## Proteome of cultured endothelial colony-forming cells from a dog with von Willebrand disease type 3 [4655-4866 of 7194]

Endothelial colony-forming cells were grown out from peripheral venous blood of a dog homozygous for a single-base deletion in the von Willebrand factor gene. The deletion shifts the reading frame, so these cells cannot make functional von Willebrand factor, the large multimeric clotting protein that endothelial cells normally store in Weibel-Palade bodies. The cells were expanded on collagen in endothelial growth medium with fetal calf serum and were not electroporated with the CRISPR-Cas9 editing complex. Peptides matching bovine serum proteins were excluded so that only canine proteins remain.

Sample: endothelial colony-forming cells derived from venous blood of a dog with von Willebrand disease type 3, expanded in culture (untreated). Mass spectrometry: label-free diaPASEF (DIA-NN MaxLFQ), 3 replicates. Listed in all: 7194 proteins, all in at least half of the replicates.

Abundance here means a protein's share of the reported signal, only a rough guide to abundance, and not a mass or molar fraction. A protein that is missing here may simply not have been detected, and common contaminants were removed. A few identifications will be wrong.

| rank | gene | accession | protein | share (ppm) |
| --- | --- | --- | --- | --- |
| 4655 | SCO1 | A0A8C0M3T8 | Synthesis of cytochrome C oxidase 1 | 22 |
| 4656 | SIL1 | A0A8C0M865 | Nucleotide exchange factor SIL1 | 22 |
| 4657 | CHCHD10 | A0A8C0TAW0 | Coiled-coil-helix-coiled-coil-helix domain containing 10 | 22 |
| 4658 | WRNIP1 | A0A8I3P1M9 | ATPase WRNIP1 | 22 |
| 4659 | MMGT1 | A0A8C0NLN3 | Membrane magnesium transporter 1 | 22 |
| 4660 | KXD1 | A0A8C0NF04 | KxDL motif-containing protein 1 | 22 |
| 4661 | PLXDC2 | A0A8P0S9Q9 | Plexin domain containing 2 | 22 |
| 4662 | TRMT10A | A0A8C0PFR0 | tRNA methyltransferase 10 homolog A | 22 |
| 4663 | SRGAP1 | A0A8C0T8Y6 | SLIT-ROBO Rho GTPase-activating protein 1 | 22 |
| 4664 | HEATR5B | A0A8C0M868 | HEAT repeat-containing protein 5B | 22 |
| 4665 | DHRSX | A0A8C0N3V2 | Polyprenol dehydrogenase | 22 |
| 4666 | A0A8C0NKA2 | A0A8C0NKA2 | Paladin | 22 |
| 4667 | AGO3 | A0A8C0QIW2 | Protein argonaute-3 | 22 |
| 4668 | RSBN1 | A0A8C0PK49 | Round spermatid basic protein 1 | 22 |
| 4669 | GTF2B | A0A8C0NUF2 | Transcription initiation factor IIB | 22 |
| 4670 | MTMR9 | A0A8C0TH39 | Myotubularin-related protein 9 | 22 |
| 4671 | UBL3 | A0A8C0PE62 | Ubiquitin-like protein | 22 |
| 4672 | TRMT6 | A0A8C0QPE5 | tRNA (adenine(58)-N(1))-methyltransferase non-catalytic subunit TRM6 | 22 |
| 4673 | DHPS | A0A8C0NZ75 | Deoxyhypusine synthase | 22 |
| 4674 | RAB38 | A0A8C0MYY6 | Ras-related protein Rab | 21 |
| 4675 | SCNM1 | A0A8C0SF58 | Sodium channel modifier 1 | 21 |
| 4676 | ZFP36L2 | A0A8I3PTC7 | mRNA decay activator protein ZFP36 | 21 |
| 4677 | RBM34 | A0A8C0MDS3 | RNA-binding protein 34 | 21 |
| 4678 | HAUS6 | A0A8C0MNQ7 | HAUS augmin like complex subunit 6 | 21 |
| 4679 | CCDC102A | A0A8C0S7W0 | Coiled-coil domain-containing protein 102A | 21 |
| 4680 | METTL14 | A0A8C0NDM8 | N(6)-adenosine-methyltransferase non-catalytic subunit METTL14 | 21 |
| 4681 | A0A8P0PDD3 | A0A8P0PDD3 | SWI/SNF-related matrix-associated actin-dependent regulator of chromatin subfamily E member 1 | 21 |
| 4682 | SCD | A0A8C0NMY4 | stearoyl-CoA 9-desaturase | 21 |
| 4683 | STX16 | A0A8C0NM40 | Syntaxin-16 | 21 |
| 4684 | CRTC3 | A0A8C0Q0N8 | CREB regulated transcription coactivator 3 | 21 |
| 4685 | STEAP3 | A0A8I3Q5X4 | STEAP3 metalloreductase | 21 |
| 4686 | CUX1 | A0A8C0MJD7 | Homeobox protein cut-like | 21 |
| 4687 | NUDT1 | A0A8I3RV28 | Oxidized purine nucleoside triphosphate hydrolase | 21 |
| 4688 | NHSL1 | A0A8C0PSV7 | NHS like 1 | 21 |
| 4689 | AK6 | A0A8C0M3X8 | Adenylate kinase 6 | 21 |
| 4690 | LOC119881515 | A0A8C0M3W7 | Ubiquitin-conjugating enzyme E2 C | 21 |
| 4691 | ABLIM3 | A0A8C0M1T9 | Actin binding LIM protein family member 3 | 21 |
| 4692 | NEDD9 | A0A8P0NC68 | Enhancer of filamentation 1 | 21 |
| 4693 | ABHD12 | A0A8C0SI54 | Lysophosphatidylserine lipase ABHD12 | 21 |
| 4694 | TMEM63B | A0A8C0S6Q2 | Transmembrane protein 63B | 21 |
| 4695 | LOC610994 | A0A8C0QPK6 | Enoyl reductase (ER) domain-containing protein | 21 |
| 4696 | OSTM1 | A0A8C0S5D1 | Osteoclastosis associated transmembrane protein 1 | 21 |
| 4697 | TFCP2 | A0A8C0TCG7 | Transcription factor CP2 | 21 |
| 4698 | SPART | A0A8C0NTI7 | Spartin | 21 |
| 4699 | RFC5 | A0A8C0TU87 | Replication factor C subunit 5 | 21 |
| 4700 | RAB32 | A0A8C0Q9H7 | Ras-related protein Rab | 21 |
| 4701 | A0A8C0TL24 | A0A8C0TL24 | RNA helicase | 21 |
| 4702 | LOC119876628 | A0A8C0M9V6 | RWD domain-containing protein 1 | 21 |
| 4703 | MED30 | A0A8C0M796 | Mediator of RNA polymerase II transcription subunit 30 | 21 |
| 4704 | TTC4 | A0A8C0PPD0 | Tetratricopeptide repeat domain 4 | 21 |
| 4705 | NCR3LG1 | A0A8I3NH55 | Natural killer cell cytotoxicity receptor 3 ligand 1 | 21 |
| 4706 | LIG1 | A0A8C0PS41 | DNA ligase | 21 |
| 4707 | MPHOSPH8 | A0A8C0PD54 | M-phase phosphoprotein 8 | 21 |
| 4708 | NUFIP2 | A0A8C0TP91 | Nuclear FMR1 interacting protein 2 | 21 |
| 4709 | TECPR1 | A0A8C0SE49 | Tectonin beta-propeller repeat-containing protein 1 | 21 |
| 4710 | LYPLAL1 | A0A8I3PZT3 | Lysophospholipase-like protein 1 | 21 |
| 4711 | ARID1B | A0A8C0MFW3 | AT-rich interaction domain 1B | 21 |
| 4712 | MAP4K5 | A0A8I3MKW2 | Mitogen-activated protein kinase kinase kinase kinase | 21 |
| 4713 | JMJD6 | A0A8C0LWZ4 | Bifunctional arginine demethylase and lysyl-hydroxylase JMJD6 | 21 |
| 4714 | CDC42EP5 | A0A8C0RAU8 | CDC42 effector protein 5 | 21 |
| 4715 | SENP3 | A0A8I3PS40 | SUMO specific peptidase 3 | 21 |
| 4716 | SLC6A6 | A0A8C0Z0N4 | Transporter | 21 |
| 4717 | ATP11B | A0A8C0NKL1 | Phospholipid-transporting ATPase | 21 |
| 4718 | WASHC1 | A0A8C0PHX7 | WASH complex subunit 1 | 21 |
| 4719 | LLPH | A0A8P0TUA9 | Protein LLP homolog | 21 |
| 4720 | WDR35 | A0A8C0NEL5 | WD repeat-containing protein 35 | 21 |
| 4721 | MAP3K11 | A0A8C0N3H6 | Mitogen-activated protein kinase kinase kinase | 21 |
| 4722 | PPWD1 | A0A8I3RX61 | Peptidylprolyl isomerase domain and WD repeat-containing protein 1 | 21 |
| 4723 | CCDC12 | A0A8I3N6B1 | Coiled-coil domain containing 12 | 21 |
| 4724 | CWC22 | A0A8C0MHE5 | Pre-mRNA-splicing factor CWC22 homolog | 21 |
| 4725 | STRIP1 | A0A8P0P5D9 | Striatin-interacting protein 1 | 21 |
| 4726 | MKRN2 | A0A8C0TDW1 | E3 ubiquitin-protein ligase makorin-2 | 21 |
| 4727 | GET1 | A0A8C0TNM5 | Guided entry of tail-anchored proteins factor 1 | 21 |
| 4728 | BRAP | A0A8C0TCH9 | BRCA1-associated protein | 21 |
| 4729 | DNMBP | A0A8C0NZU1 | Dynamin-binding protein | 21 |
| 4730 | NDRG4 | A0A8I3MFB1 | Protein NDRG4 | 21 |
| 4731 | TTC21B | A0A8C0TNR8 | Tetratricopeptide repeat protein 21B | 21 |
| 4732 | MGRN1 | A0A8C0ME61 | E3 ubiquitin-protein ligase | 21 |
| 4733 | EEF1AKMT1 | A0A8C0Z5V1 | EEF1A lysine methyltransferase 1 | 21 |
| 4734 | ORC3 | A0A8C0RJ00 | Origin recognition complex subunit 3 | 21 |
| 4735 | CDC42BPA | A0A8C0MFS8 | Serine/threonine-protein kinase MRCK alpha | 21 |
| 4736 | BRD3 | A0A8C0PG71 | Bromodomain-containing protein 2 | 21 |
| 4737 | AAGAB | A0A8C0TT43 | Alpha- and gamma-adaptin-binding protein p34 | 21 |
| 4738 | FUT11 | A0A8C0PRC0 | GDP-fucose protein O-fucosyltransferase | 21 |
| 4739 | EHBP1 | A0A8C0NRA4 | EH domain binding protein 1 | 21 |
| 4740 | ACOX3 | A0A8P0NGB0 | Acyl-coenzyme A oxidase | 21 |
| 4741 | WDR45B | A0A8C0NWW9 | WD repeat domain phosphoinositide-interacting protein 3 | 21 |
| 4742 | RPP30 | A0A8C0NI19 | Ribonuclease P protein subunit p30 | 21 |
| 4743 | ESM1 | A0A8C0QBA2 | Endothelial cell-specific molecule 1 | 21 |
| 4744 | CADPS2 | A0A8I3NRV4 | Calcium dependent secretion activator 2 | 21 |
| 4745 | ZNF428 | A0A8C0LXE8 | Zinc finger protein 428 | 21 |
| 4746 | CDC26 | A0A8C0P9T8 | Anaphase-promoting complex subunit CDC26 | 21 |
| 4747 | PIGN | A0A8I3MUL3 | GPI ethanolamine phosphate transferase 1 | 21 |
| 4748 | CALCOCO2 | A0A8C0LWK6 | Calcium-binding and coiled-coil domain-containing protein 2 | 21 |
| 4749 | A0A8C0SU81 | A0A8C0SU81 | SH3 domain-binding protein 4 | 21 |
| 4750 | BTBD2 | A0A8I3NFZ0 | BTB domain containing 2 | 21 |
| 4751 | SLC25A21 | A0A8C0M4D3 | Mitochondrial 2-oxodicarboxylate carrier | 21 |
| 4752 | GEMIN4 | A0A8I3NQK2 | Gem nuclear organelle associated protein 4 | 21 |
| 4753 | MAPKAP1 | A0A8C0MHW6 | Target of rapamycin complex 2 subunit MAPKAP1 | 21 |
| 4754 | STK38 | A0A8C0MX62 | non-specific serine/threonine protein kinase | 21 |
| 4755 | TIA1 | A0A8C0QFY3 | Cytotoxic granule associated RNA binding protein TIA1 | 21 |
| 4756 | NCS1 | A0A8C0RYK8 | Neuronal calcium sensor 1 | 21 |
| 4757 | SUPT3H | A0A8C0MS04 | SPT3 homolog, SAGA and STAGA complex component | 21 |
| 4758 | TBX19 | A0A8C0RV66 | TIP41-like protein | 21 |
| 4759 | SPACDR | A0A8C0P0U6 | TSC22 domain family member 4 | 21 |
| 4760 | BLOC1S1 | A0A8I3RU46 | Biogenesis of lysosome-related organelles complex 1 subunit 1 | 21 |
| 4761 | MAIP1 | A0A8C0Z4D8 | Matrix AAA peptidase interacting protein 1 | 21 |
| 4762 | NDEL1 | A0A8C0SIB6 | Nuclear distribution protein nudE-like 1 | 21 |
| 4763 | PANK3 | A0A8C0NTF7 | pantothenate kinase | 21 |
| 4764 | NRF1 | A0A8C0PFN5 | Nuclear respiratory factor 1 | 21 |
| 4765 | VLDLR | A0A8C0N5Z3 | Very low density lipoprotein receptor | 21 |
| 4766 | PMVK | A0A8C0PIS1 | Phosphomevalonate kinase | 21 |
| 4767 | ELOVL5 | A0A8C0NPH6 | Elongation of very long chain fatty acids protein 5 | 21 |
| 4768 | HYCC2 | A0A8C0NB96 | Origin recognition complex subunit 2 | 21 |
| 4769 | FZD6 | A0A8C0P1R0 | Frizzled-6 | 21 |
| 4770 | NFIA | A0A8C0LZA7 | Nuclear factor 1 | 21 |
| 4771 | MCAT | A0A8I3NTU8 | Malonyl-CoA-acyl carrier protein transacylase, mitochondrial | 21 |
| 4772 | EDC3 | A0A8C0NAR2 | Enhancer of mRNA-decapping protein 3 | 21 |
| 4773 | CXNK1 | A0A654IEC4 | Gap junction protein | 21 |
| 4774 | BCL7C | A0A8C0M694 | BAF chromatin remodeling complex subunit BCL7C | 20 |
| 4775 | CHST7 | A0A8C0SQG4 | Sulfotransferase | 20 |
| 4776 | CEP135 | A0A8C0SV33 | Centrosomal protein 135 | 20 |
| 4777 | PAM | A0A8C0N7U8 | Peptidylglycine alpha-amidating monooxygenase | 20 |
| 4778 | RAB4A | A0A8C0Q6A6 | Ras-related protein Rab-4 | 20 |
| 4779 | SHFL | A0A8C0THC3 | Shiftless antiviral inhibitor of ribosomal frameshifting | 20 |
| 4780 | ARFIP2 | A0A8C0MWZ7 | ADP ribosylation factor interacting protein 2 | 20 |
| 4781 | ACOT13 | A0A8C0NJF4 | Acyl-coenzyme A thioesterase 13 | 20 |
| 4782 | CMTR1 | A0A8C0MWW1 | Cap-specific mRNA (nucleoside-2'-O-)-methyltransferase 1 | 20 |
| 4783 | STAT2 | A0A8C0NJG0 | Signal transducer and activator of transcription | 20 |
| 4784 | MRPL49 | A0A8C0MWJ7 | Large ribosomal subunit protein mL49 | 20 |
| 4785 | MRPL27 | A0A8C0LWB7 | Large ribosomal subunit protein bL27m | 20 |
| 4786 | SP3 | A0A8C0NIV3 | C2H2-type domain-containing protein | 20 |
| 4787 | BORCS7 | A0A8C0RSM7 | BLOC-1-related complex subunit 7 | 20 |
| 4788 | GTF3C4 | A0A8C0NQB8 | Ral transcription factor IIIC subunit 4 | 20 |
| 4789 | ANGEL2 | A0A8C0MFR9 | Angel homolog 2 | 20 |
| 4790 | SUGP1 | A0A8C0N357 | SURP and G-patch domain-containing protein 1 | 20 |
| 4791 | SAMD1 | A0A8I3PXF9 | Sterile alpha motif domain containing 1 | 20 |
| 4792 | MEA1 | A0A8C0RJP7 | Male-enhanced antigen 1 | 20 |
| 4793 | RAB43 | A0A8C0NDY3 | Ras-related protein Rab-43 | 20 |
| 4794 | HMG20B | A0A8I3N055 | SWI/SNF-related matrix-associated actin-dependent regulator of chromatin subfamily E member 1-related | 20 |
| 4795 | TCP11L2 | A0A8C0QR14 | T-complex 11 like 2 | 20 |
| 4796 | LPGAT1 | A0A8C0NAC7 | Lysophosphatidylglycerol acyltransferase 1 | 20 |
| 4797 | LONP2 | A0A8C0N6W4 | Lon protease homolog 2, peroxisomal | 20 |
| 4798 | YIPF3 | A0A8C0N2S9 | Protein YIPF3 | 20 |
| 4799 | CEMIP2 | A0A8I3RQN5 | hyaluronoglucosaminidase | 20 |
| 4800 | DENND5A | A0A8C0YR06 | DENN domain containing 5A | 20 |
| 4801 | ADISSP | A0A8C0P8T9 | Adipose-secreted signaling protein | 20 |
| 4802 | ISY1 | A0A8C0NEB1 | Pre-mRNA-splicing factor ISY1 homolog | 20 |
| 4803 | CPNE2 | A0A8C0M1V4 | Copine-2 | 20 |
| 4804 | STX8 | A0A8C0R9U6 | Syntaxin-8 | 20 |
| 4805 | MAP3K4 | A0A8C0MZ01 | Mitogen-activated protein kinase kinase kinase 4 | 20 |
| 4806 | MSL2 | A0A8C0MTZ2 | E3 ubiquitin-protein ligase MSL2 | 20 |
| 4807 | KHDRBS3 | A0A8C0Q9T8 | KH RNA binding domain containing, signal transduction associated 3 | 20 |
| 4808 | TRANK1 | A0A8I3PWQ6 | Tetratricopeptide repeat and ankyrin repeat containing 1 | 20 |
| 4809 | VPS41 | A0A8C0M5W7 | Vacuolar protein sorting-associated protein 41 homolog | 20 |
| 4810 | DNAJC1 | A0A8C0NS47 | DnaJ homolog subfamily C member 1 | 20 |
| 4811 | A0A8C0NIX1 | A0A8C0NIX1 | Major facilitator superfamily (MFS) profile domain-containing protein | 20 |
| 4812 | TRMT10C | A0A8I3PBL7 | tRNA methyltransferase 10 homolog C | 20 |
| 4813 | MRPL14 | A0A8C0MVN2 | Large ribosomal subunit protein uL14m | 20 |
| 4814 | ARSA | A0A8C0NRB2 | Arylsulfatase A | 20 |
| 4815 | DUSP11 | A0A8C0ST56 | RNA/RNP complex-1-interacting phosphatase | 20 |
| 4816 | ALG8 | A0A8C0YX99 | Alpha-1,3-glucosyltransferase | 20 |
| 4817 | NELFA | A0A8I3NYG9 | Negative elongation factor complex member A | 20 |
| 4818 | VRK2 | A0A8C0PAT1 | Serine/threonine-protein kinase VRK2 | 20 |
| 4819 | MRPS21 | A0A8C0MI93 | Mitochondrial ribosomal protein S21 | 20 |
| 4820 | VTI1B | A0A8C0RLI9 | Vesicle transport through interaction with t-SNAREs homolog 1B | 20 |
| 4821 | TMEM199 | A0A8C0T8L1 | Transmembrane protein 199 | 20 |
| 4822 | THYN1 | A0A8I3RSN5 | Thymocyte nuclear protein 1 | 20 |
| 4823 | C1D | A0A8C0Q7G6 | Nuclear nucleic acid-binding protein C1D | 20 |
| 4824 | TOE1 | A0A8C0NZ09 | Target of EGR1 protein 1 | 20 |
| 4825 | STK4 | A0A8C0TTC2 | Serine/threonine-protein kinase 4 | 20 |
| 4826 | FGD6 | A0A8C0QFB6 | FYVE, RhoGEF and PH domain containing 6 | 20 |
| 4827 | CNOT11 | A0A8C0SJP2 | CCR4-NOT transcription complex subunit 11 | 20 |
| 4828 | AMFR | A0A8C0MEI9 | E3 ubiquitin-protein ligase AMFR | 20 |
| 4829 | RSRC2 | A0A8C0PXP8 | Arginine/serine-rich coiled-coil protein 2 | 20 |
| 4830 | CPEB2 | A0A8P0NGV5 | Cytoplasmic polyadenylation element binding protein 2 | 20 |
| 4831 | BLOC1S4 | A0A8C0RBT5 | Biosis of lysosomal organelles complex 1 subunit 4 | 20 |
| 4832 | POLE3 | A0A8C0RSF4 | DNA polymerase epsilon subunit 3 | 20 |
| 4833 | USE1 | A0A8C0SQW6 | Vesicle transport protein USE1 | 20 |
| 4834 | FOXRED1 | A0A8C0M021 | FAD-dependent oxidoreductase domain-containing protein 1 | 20 |
| 4835 | ADAM12 | A0A8I3PTF2 | ADAM metallopeptidase domain 12 | 20 |
| 4836 | GOLGA1 | A0A8C0MDD9 | Golgin subfamily A member 1 | 20 |
| 4837 | PARL | A0A8C0N4K7 | Presenilin-associated rhomboid-like protein, mitochondrial | 20 |
| 4838 | CWC27 | A0A8C0M3D7 | Spliceosome-associated protein CWC27 homolog | 20 |
| 4839 | LOC611401 | A0A8C0PEP2 | Lipid desaturase domain-containing protein | 20 |
| 4840 | LUC7L | A0A8C0S882 | Luc7-like protein | 20 |
| 4841 | MRPL44 | A0A8C0NFC4 | Large ribosomal subunit protein mL44 | 20 |
| 4842 | TMEM97 | A0A8I3NWV4 | Transmembrane protein 97 | 20 |
| 4843 | GRK6 | A0A8C0M5L1 | G protein-coupled receptor kinase | 20 |
| 4844 | SH2B1 | A0A8C0LU70 | SH2B adapter protein 1 | 20 |
| 4845 | P2RX7 | A0A8C0T7R9 | P2X purinoceptor | 20 |
| 4846 | UHRF2 | A0A8C0S7W7 | E3 ubiquitin-protein ligase UHRF | 20 |
| 4847 | AP4E1 | A0A8C0Z3L3 | AP-4 complex subunit epsilon-1 | 20 |
| 4848 | TTC7B | A0A8C0M3N4 | Tetratricopeptide repeat protein 7B | 20 |
| 4849 | REL | A0A8C0TTL7 | REL proto-onco, NF-kB subunit | 20 |
| 4850 | PPIP5K2 | A0A8C0MNN3 | Inositol hexakisphosphate and diphosphoinositol-pentakisphosphate kinase | 20 |
| 4851 | A0A8C0PMT2 | A0A8C0PMT2 | Amino acid transporter transmembrane domain-containing protein | 20 |
| 4852 | MTM1 | A0A8I3PMB9 | Myotubularin | 20 |
| 4853 | EIF2AK2 | A0A8C0TR41 | Interferon-induced, double-stranded RNA-activated protein kinase | 20 |
| 4854 | ARVCF | A0A8C0NU11 | ARVCF delta catenin family member | 20 |
| 4855 | MRPL2 | A0A8C0NAS9 | Large ribosomal subunit protein uL2m | 20 |
| 4856 | LOC119876849 | A0A8C0Q766 | Pre-mRNA-splicing factor 18 | 20 |
| 4857 | UBL7 | A0A8I3S759 | Ubiquitin-like protein 7 | 20 |
| 4858 | SFSWAP | A0A8C0RQ93 | Splicing factor, suppressor of white-apricot homolog | 20 |
| 4859 | DTX3 | A0A8C0REA8 | E3 ubiquitin-protein ligase | 20 |
| 4860 | XPA | A0A8C0MAC1 | XPA, DNA damage recognition and repair factor | 20 |
| 4861 | DYRK1A | A0A8C0PFN4 | Dual specificity tyrosine-phosphorylation-regulated kinase 1A | 20 |
| 4862 | KLC4 | A0A8C0N7J6 | Kinesin light chain | 20 |
| 4863 | GKAP1 | A0A8C0RV70 | G kinase anchoring protein 1 | 20 |
| 4864 | TMEFF2 | A0A8C0NUX7 | Tomoregulin-2 | 20 |
| 4865 | FCSK | A0A8C0MKC9 | L-fucose kinase | 20 |
| 4866 | JOSD1 | A0A8C0NN13 | Josephin-1 | 20 |